ISYNA1 Inositol-3-phosphate synthase 1 in Sus scrofa

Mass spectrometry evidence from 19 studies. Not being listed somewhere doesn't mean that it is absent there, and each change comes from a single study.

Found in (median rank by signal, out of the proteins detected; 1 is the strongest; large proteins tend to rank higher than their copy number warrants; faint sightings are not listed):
• liver; rank 18 of 5600 (1 study)
• oocytes; rank 40 of 1700 (1 study)
• pituitary gland; rank 440 of 6400 (1 study)
• pancreas; rank 520 of 6500 (2 studies, 340 to 710)
• heart; rank 450 of 2400 (1 study)
• sperm; rank 420 of 1800 (1 study)
• pancreatic ductal organoids; rank 1200 of 8300 (1 study)
• lung; rank 1100 of 6100 (1 study)
• sperm; rank 580 of 1700 (1 study)
• lung; rank 1000 of 4600 (1 study)
• longissimus dorsi muscle; rank 1300 of 5100 (1 study)
• caudate nucleus; rank 1400 of 5100 (1 study)
• cerebral cortex; rank 1300 of 4600 (1 study)
• artery; rank 910 of 2100 (1 study)
• heart left ventricle; rank 1300 of 3500 (1 study)
• heart; rank 790 of 1400 (1 study)
• endometrium; rank 1700 of 5100 (1 study)
• skeletal muscle; rank 1600 of 3000 (1 study)
• anterior pituitary cells; rank 2500 of 6400 (1 study)

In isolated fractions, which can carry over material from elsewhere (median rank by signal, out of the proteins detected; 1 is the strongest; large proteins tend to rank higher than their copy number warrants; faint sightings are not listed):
• artery, decellularized extracellular matrix; rank 440 of 2400 (1 study)

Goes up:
• Duchenne muscular dystrophy model (DMD exon 52 deletion) vs wild type — skeletal muscle (tibialis cranialis) of 3.5-month-old pigs — 2.7-fold (n=3)

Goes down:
• 6 months vs 0 months old, large-body Lijiang pigs — longissimus dorsi muscle of large-body Lijiang pigs — 2.9-fold (n=3)
• 6 months vs 0 months old, small-body Lijiang pigs — longissimus dorsi muscle of small-body Lijiang pigs — 2.7-fold (n=3)